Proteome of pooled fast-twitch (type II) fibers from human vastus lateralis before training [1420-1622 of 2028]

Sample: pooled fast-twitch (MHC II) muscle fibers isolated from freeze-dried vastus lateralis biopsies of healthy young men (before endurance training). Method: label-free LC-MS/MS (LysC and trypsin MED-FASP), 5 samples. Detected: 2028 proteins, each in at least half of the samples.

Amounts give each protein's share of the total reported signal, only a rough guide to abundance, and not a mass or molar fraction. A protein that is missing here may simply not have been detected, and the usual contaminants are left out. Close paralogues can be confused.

1420. CUL2 – Cullin-2 — 8.2 ppm
1421. SUB1 – Activated RNA polymerase II transcriptional coactivator p15 — 8.2 ppm
1422. RPS15A – Small ribosomal subunit protein uS8 — 8.1 ppm
1423. RPL35A – Large ribosomal subunit protein eL33 — 8.1 ppm
1424. AKT2 – RAC-beta serine/threonine-protein kinase — 8.1 ppm, seen in 4 of 5
1425. IGLV3-21 – Immunoglobulin lambda variable 3-21 — 8.1 ppm
1426. MYORG – Myogenesis-regulating glycosidase — 8.1 ppm, seen in 4 of 5
1427. MRPS14 – Small ribosomal subunit protein uS14m — 8 ppm, seen in 3 of 5
1428. TOMM70 – Mitochondrial import receptor subunit TOM70 — 8 ppm
1429. COBL – Protein cordon-bleu — 8 ppm
1430. MYCBP – c-Myc-binding protein — 8 ppm, seen in 3 of 5
1431. VWF – von Willebrand factor — 7.9 ppm, seen in 4 of 5
1432. RPL14 – Large ribosomal subunit protein eL14 — 7.9 ppm
1433. VTA1 – Vacuolar protein sorting-associated protein VTA1 homolog — 7.8 ppm
1434. RPL24 – Large ribosomal subunit protein eL24 — 7.8 ppm
1435. PPM1F – Protein phosphatase 1F — 7.8 ppm
1436. PNPT1 – Polyribonucleotide nucleotidyltransferase 1, mitochondrial — 7.8 ppm
1437. ACAA1 – 3-ketoacyl-CoA thiolase, peroxisomal — 7.8 ppm
1438. UBL5 – Ubiquitin-like protein 5 — 7.7 ppm
1439. MRPL44 – Large ribosomal subunit protein mL44 — 7.7 ppm
1440. RPL12 – Large ribosomal subunit protein uL11 — 7.7 ppm
1441. KYAT1 – Kynurenine--oxoglutarate transaminase 1 — 7.7 ppm
1442. SNX3 – Sorting nexin-3 — 7.7 ppm, seen in 4 of 5
1443. TGFBI – Transforming growth factor-beta-induced protein ig-h3 — 7.7 ppm
1444. PAFAH1B2 – Platelet-activating factor acetylhydrolase IB subunit alpha2 — 7.6 ppm, seen in 4 of 5
1445. GSTZ1 – Maleylacetoacetate isomerase — 7.6 ppm
1446. MTAP – S-methyl-5'-thioadenosine phosphorylase — 7.6 ppm
1447. PCYT2 – Ethanolamine-phosphate cytidylyltransferase — 7.6 ppm
1448. TSNAX – Translin-associated protein X — 7.6 ppm
1449. RPS23 – Small ribosomal subunit protein uS12 — 7.6 ppm
1450. MFF – Mitochondrial fission factor — 7.6 ppm
1451. LYPLA2 – Acyl-protein thioesterase 2 — 7.6 ppm
1452. NAE1 – NEDD8-activating enzyme E1 regulatory subunit — 7.5 ppm
1453. AKR1C1 – Aldo-keto reductase family 1 member C1 — 7.5 ppm, seen in 4 of 5
1454. C4BPA – C4b-binding protein alpha chain — 7.5 ppm, seen in 4 of 5
1455. PARP1 – Poly [ADP-ribose] polymerase 1 — 7.5 ppm
1456. SCRN3 – Secernin-3 — 7.5 ppm
1457. LANCL2 – LanC-like protein 2 — 7.4 ppm
1458. CRTAP – Cartilage-associated protein — 7.4 ppm, seen in 3 of 5
1459. MPO – Myeloperoxidase — 7.4 ppm
1460. ILF3 – Interleukin enhancer-binding factor 3 — 7.3 ppm
1461. EML2 – Echinoderm microtubule-associated protein-like 2 — 7.3 ppm, seen in 4 of 5
1462. THOP1 – Thimet oligopeptidase — 7.3 ppm
1463. MRPL4 – Large ribosomal subunit protein uL4m — 7.3 ppm
1464. SCP2 – Sterol carrier protein 2 — 7.3 ppm
1465. MAGT1 – Dolichyl-diphosphooligosaccharide--protein glycosyltransferase subunit MAGT1 — 7.3 ppm, seen in 3 of 5
1466. MAPRE3 – Microtubule-associated protein RP/EB family member 3 — 7.3 ppm
1467. ERP29 – Endoplasmic reticulum resident protein 29 — 7.3 ppm
1468. METAP2 – Methionine aminopeptidase 2 — 7.2 ppm
1469. TARS3 – Threonine--tRNA ligase 2, cytoplasmic — 7.2 ppm
1470. TIMM44 – Mitochondrial import inner membrane translocase subunit TIM44 — 7.2 ppm
1471. GALM – Galactose mutarotase — 7.2 ppm, seen in 4 of 5
1472. KCMF1 – E3 ubiquitin-protein ligase KCMF1 — 7.2 ppm
1473. SLC27A1 – Long-chain fatty acid transport protein 1 — 7.2 ppm
1474. RUVBL1 – RuvB-like 1 — 7.1 ppm
1475. TXN2 – Thioredoxin, mitochondrial — 7.1 ppm
1476. SLC2A1 – Solute carrier family 2, facilitated glucose transporter member 1 — 7.1 ppm
1477. TMX4 – Thioredoxin-related transmembrane protein 4 — 7.1 ppm, seen in 4 of 5
1478. RPL7A – Large ribosomal subunit protein eL8 — 7.1 ppm
1479. SH3GLB1 – Endophilin-B1 — 7 ppm, seen in 4 of 5
1480. DCTN3 – Dynactin subunit 3 — 7 ppm, seen in 4 of 5
1481. PFDN6 – Prefoldin subunit 6 — 7 ppm, seen in 3 of 5
1482. TIMM8B – Mitochondrial import inner membrane translocase subunit Tim8 B — 6.9 ppm
1483. COA3 – Cytochrome c oxidase assembly factor 3 homolog, mitochondrial — 6.9 ppm
1484. DNAJB6 – DnaJ homolog subfamily B member 6 — 6.9 ppm, seen in 4 of 5
1485. TACC2 – Transforming acidic coiled-coil-containing protein 2 — 6.9 ppm
1486. SUN1 – SUN domain-containing protein 1 — 6.9 ppm
1487. NIF3L1 – NIF3-like protein 1 — 6.9 ppm
1488. FUS – RNA-binding protein FUS — 6.9 ppm
1489. CLUH – Clustered mitochondria protein homolog — 6.8 ppm, seen in 3 of 5
1490. SEC13 – Protein SEC13 homolog — 6.8 ppm
1491. ABCF1 – ATP-binding cassette sub-family F member 1 — 6.8 ppm
1492. MACROH2A1 – Core histone macro-H2A.1 — 6.8 ppm
1493. OSBP – Oxysterol-binding protein 1 — 6.8 ppm
1494. PPIL1 – Peptidyl-prolyl cis-trans isomerase-like 1 — 6.8 ppm, seen in 4 of 5
1495. NTPCR – Cancer-related nucleoside-triphosphatase — 6.8 ppm
1496. ABCF3 – ATP-binding cassette sub-family F member 3 — 6.8 ppm
1497. ATP6V1F – V-type proton ATPase subunit F — 6.7 ppm
1498. HIKESHI – Protein Hikeshi — 6.7 ppm, seen in 4 of 5
1499. GMPPB – Mannose-1-phosphate guanylyltransferase catalytic subunit beta — 6.7 ppm, seen in 4 of 5
1500. TMED1 – Transmembrane emp24 domain-containing protein 1 — 6.7 ppm, seen in 4 of 5
1501. RAB3GAP2 – Rab3 GTPase-activating protein non-catalytic subunit — 6.7 ppm, seen in 4 of 5
1502. CUL3 – Cullin-3 — 6.7 ppm
1503. LPCAT3 – Lysophospholipid acyltransferase 5 — 6.6 ppm, seen in 4 of 5
1504. COPS3 – COP9 signalosome complex subunit 3 — 6.6 ppm, seen in 4 of 5
1505. TFG – Protein TFG — 6.6 ppm
1506. HERC4 – Probable E3 ubiquitin-protein ligase HERC4 — 6.6 ppm, seen in 3 of 5
1507. PGLYRP2 – N-acetylmuramoyl-L-alanine amidase — 6.6 ppm
1508. ABHD10 – Palmitoyl-protein thioesterase ABHD10, mitochondrial — 6.6 ppm
1509. URM1 – Ubiquitin-related modifier 1 — 6.6 ppm, seen in 4 of 5
1510. DYNC1LI1 – Cytoplasmic dynein 1 light intermediate chain 1 — 6.6 ppm
1511. AKAP12 – A-kinase anchor protein 12 — 6.6 ppm
1512. LNPK – Endoplasmic reticulum junction formation protein lunapark — 6.5 ppm
1513. BOLA2 – BolA-like protein 2 — 6.5 ppm, seen in 4 of 5
1514. NHLRC2 – NHL repeat-containing protein 2 — 6.4 ppm
1515. HNRNPH2 – Heterogeneous nuclear ribonucleoprotein H2 — 6.4 ppm
1516. UFD1 – Ubiquitin recognition factor in ER-associated degradation protein 1 — 6.4 ppm
1517. CRIP2 – Cysteine-rich protein 2 — 6.4 ppm
1518. MRPL39 – Large ribosomal subunit protein mL39 — 6.4 ppm
1519. HMBS – Porphobilinogen deaminase — 6.4 ppm
1520. NUDT16 – U8 snoRNA-decapping enzyme — 6.3 ppm
1521. TOMM40 – Mitochondrial import receptor subunit TOM40 homolog — 6.3 ppm, seen in 4 of 5
1522. CUL4A – Cullin-4A — 6.3 ppm
1523. CSNK2A1 – Casein kinase II subunit alpha — 6.3 ppm
1524. NRCAM – Neuronal cell adhesion molecule — 6.2 ppm, seen in 3 of 5
1525. HNRNPR – Heterogeneous nuclear ribonucleoprotein R — 6.2 ppm
1526. BAG2 – BAG family molecular chaperone regulator 2 — 6.2 ppm
1527. GPHN – Gephyrin — 6.2 ppm, seen in 4 of 5
1528. CCDC124 – Coiled-coil domain-containing protein 124 — 6.2 ppm
1529. XPO1 – Exportin-1 — 6.2 ppm
1530. RRAS2 – Ras-related protein R-Ras2 — 6.1 ppm, seen in 4 of 5
1531. ITIH5 – Inter-alpha-trypsin inhibitor heavy chain H5 — 6.1 ppm, seen in 4 of 5
1532. RPL27A – Large ribosomal subunit protein uL15 — 6.1 ppm
1533. CLIC1 – Chloride intracellular channel protein 1 — 6 ppm
1534. SORBS1 – Sorbin and SH3 domain-containing protein 1 — 6 ppm
1535. ALYREF – THO complex subunit 4 — 6 ppm
1536. GRPEL1 – GrpE protein homolog 1, mitochondrial — 6 ppm
1537. MCAM – Cell surface glycoprotein MUC18 — 5.9 ppm, seen in 3 of 5
1538. LYRM7 – Complex III assembly factor LYRM7 — 5.9 ppm, seen in 4 of 5
1539. PTMA – Prothymosin alpha — 5.9 ppm, seen in 4 of 5
1540. BID – BH3-interacting domain death agonist — 5.9 ppm, seen in 4 of 5
1541. ME2 – NAD-dependent malic enzyme, mitochondrial — 5.9 ppm
1542. MRPS22 – Small ribosomal subunit protein mS22 — 5.9 ppm
1543. UBE2O – (E3-independent) E2 ubiquitin-conjugating enzyme — 5.9 ppm
1544. HDDC2 – 5'-deoxynucleotidase HDDC2 — 5.9 ppm
1545. F2 – Prothrombin — 5.9 ppm, seen in 4 of 5
1546. KLHL33 – Kelch-like protein 33 — 5.9 ppm, seen in 4 of 5
1547. MAPKAPK2 – MAP kinase-activated protein kinase 2 — 5.8 ppm, seen in 4 of 5
1548. PON1 – Serum paraoxonase/arylesterase 1 — 5.8 ppm
1549. PFDN2 – Prefoldin subunit 2 — 5.8 ppm, seen in 4 of 5
1550. HACD1 – Very-long-chain (3R)-3-hydroxyacyl-CoA dehydratase 1 — 5.8 ppm, seen in 4 of 5
1551. RPS24 – Small ribosomal subunit protein eS24 — 5.8 ppm, seen in 4 of 5
1552. ART3 – Ecto-ADP-ribosyltransferase 3 — 5.8 ppm, seen in 4 of 5
1553. UBE2K – Ubiquitin-conjugating enzyme E2 K — 5.8 ppm
1554. BTF3 – Transcription factor BTF3 — 5.7 ppm
1555. FERMT2 – Fermitin family homolog 2 — 5.7 ppm
1556. RPS26/RPS26P11 – Small ribosomal subunit protein eS26 — 5.7 ppm, seen in 4 of 5
1557. RAP1B/RAP1BL – Ras-related protein Rap-1b — 5.7 ppm
1558. WDR37 – WD repeat-containing protein 37 — 5.7 ppm
1559. RAB21 – Ras-related protein Rab-21 — 5.7 ppm, seen in 4 of 5
1560. MIX23 – Protein MIX23 — 5.7 ppm
1561. RPL15 – Large ribosomal subunit protein eL15 — 5.7 ppm
1562. SLK – STE20-like serine/threonine-protein kinase — 5.7 ppm, seen in 4 of 5
1563. VPS25 – Vacuolar protein-sorting-associated protein 25 — 5.7 ppm
1564. SNCA – Alpha-synuclein — 5.6 ppm
1565. VPS4A – Vacuolar protein sorting-associated protein 4A — 5.6 ppm, seen in 4 of 5
1566. EEF2K – Eukaryotic elongation factor 2 kinase — 5.6 ppm, seen in 4 of 5
1567. IGKV1D-33 – Immunoglobulin kappa variable 1D-33 — 5.6 ppm, seen in 4 of 5
1568. MCCC2 – Methylcrotonoyl-CoA carboxylase beta chain, mitochondrial — 5.6 ppm, seen in 3 of 5
1569. STRN3 – Striatin-3 — 5.6 ppm, seen in 3 of 5
1570. BCS1L – Mitochondrial chaperone BCS1 — 5.5 ppm, seen in 4 of 5
1571. ERAP1 – Endoplasmic reticulum aminopeptidase 1 — 5.5 ppm
1572. ATPAF1 – ATP synthase mitochondrial F1 complex assembly factor 1 — 5.5 ppm, seen in 4 of 5
1573. EIF4E3 – Eukaryotic translation initiation factor 4E type 3 — 5.5 ppm
1574. UBE2G1 – Ubiquitin-conjugating enzyme E2 G1 — 5.5 ppm, seen in 4 of 5
1575. NUDT3 – Diphosphoinositol polyphosphate phosphohydrolase 1 — 5.5 ppm, seen in 4 of 5
1576. HMGB2 – High mobility group protein B2 — 5.5 ppm, seen in 4 of 5
1577. API5 – Apoptosis inhibitor 5 — 5.4 ppm, seen in 3 of 5
1578. RPL38 – Large ribosomal subunit protein eL38 — 5.4 ppm
1579. CAP1 – Adenylyl cyclase-associated protein 1 — 5.4 ppm
1580. UCHL5 – Ubiquitin carboxyl-terminal hydrolase isozyme L5 — 5.4 ppm
1581. PDPR – Pyruvate dehydrogenase phosphatase regulatory subunit, mitochondrial — 5.4 ppm, seen in 4 of 5
1582. RTN4IP1 – NAD(P)H oxidoreductase RTN4IP1, mitochondrial — 5.4 ppm
1583. NDUFB7 – NADH dehydrogenase [ubiquinone] 1 beta subcomplex subunit 7 — 5.4 ppm, seen in 3 of 5
1584. GABARAPL2 – Gamma-aminobutyric acid receptor-associated protein-like 2 — 5.4 ppm
1585. VWA8 – von Willebrand factor A domain-containing protein 8 — 5.4 ppm
1586. PSMD5 – 26S proteasome non-ATPase regulatory subunit 5 — 5.4 ppm
1587. CEFIP – Cardiac-enriched FHL2-interacting protein — 5.3 ppm, seen in 4 of 5
1588. ANP32E – Acidic leucine-rich nuclear phosphoprotein 32 family member E — 5.3 ppm
1589. PURB – Transcriptional regulator protein Pur-beta — 5.3 ppm
1590. CDIPT – CDP-diacylglycerol--inositol 3-phosphatidyltransferase — 5.3 ppm, seen in 4 of 5
1591. ECHDC3 – Enoyl-CoA hydratase domain-containing protein 3, mitochondrial — 5.3 ppm
1592. PRPF31 – U4/U6 small nuclear ribonucleoprotein Prp31 — 5.2 ppm
1593. YIF1B – Protein YIF1B — 5.2 ppm, seen in 3 of 5
1594. FSCN1 – Fascin — 5.2 ppm
1595. GCLC – Glutamate--cysteine ligase catalytic subunit — 5.2 ppm
1596. RDH14 – Retinol dehydrogenase 14 — 5.2 ppm
1597. APEX1 – DNA repair nuclease/redox regulator APEX1 — 5.2 ppm
1598. HCCS – Holocytochrome c-type synthase — 5.2 ppm, seen in 4 of 5
1599. VKORC1L1 – Vitamin K epoxide reductase complex subunit 1-like protein 1 — 5.1 ppm
1600. HGH1 – Protein HGH1 homolog — 5.1 ppm
1601. DBT – Lipoamide acyltransferase component of branched-chain alpha-keto acid dehydrogenase complex, mitochondrial — 5.1 ppm
1602. COASY – Bifunctional coenzyme A synthase — 5.1 ppm, seen in 4 of 5
1603. MFAP4 – Microfibril-associated glycoprotein 4 — 5.1 ppm
1604. IGKV1-5 – Immunoglobulin kappa variable 1-5 — 5.1 ppm, seen in 3 of 5
1605. HBS1L – HBS1-like protein — 5.1 ppm
1606. COX17 – Cytochrome c oxidase copper chaperone — 5.1 ppm, seen in 4 of 5
1607. YKT6 – Synaptobrevin homolog YKT6 — 5.1 ppm
1608. TMCO1 – Calcium load-activated calcium channel — 5 ppm, seen in 4 of 5
1609. RILP – Rab-interacting lysosomal protein — 5 ppm
1610. MRPS26 – Small ribosomal subunit protein mS26 — 5 ppm, seen in 4 of 5
1611. CAV3 – Caveolin-3 — 5 ppm
1612. SURF4 – Surfeit locus protein 4 — 4.9 ppm
1613. PHYHD1 – Phytanoyl-CoA dioxygenase domain-containing protein 1 — 4.9 ppm, seen in 3 of 5
1614. GNAI2 – Guanine nucleotide-binding protein G(i) subunit alpha-2 — 4.9 ppm, seen in 4 of 5
1615. AHCYL1 – S-adenosylhomocysteine hydrolase-like protein 1 — 4.9 ppm, seen in 4 of 5
1616. ILVBL – 2-hydroxyacyl-CoA lyase 2 — 4.9 ppm, seen in 4 of 5
1617. RELA – Transcription factor p65 — 4.9 ppm
1618. CSNK2B – Casein kinase II subunit beta — 4.9 ppm, seen in 4 of 5
1619. RPL31 – Large ribosomal subunit protein eL31 — 4.9 ppm
1620. RRAGA/RRAGB – Ras-related GTP-binding protein A — 4.9 ppm
1621. GOPC – Golgi-associated PDZ and coiled-coil motif-containing protein — 4.9 ppm
1622. PPIL3 – Peptidyl-prolyl cis-trans isomerase-like 3 — 4.8 ppm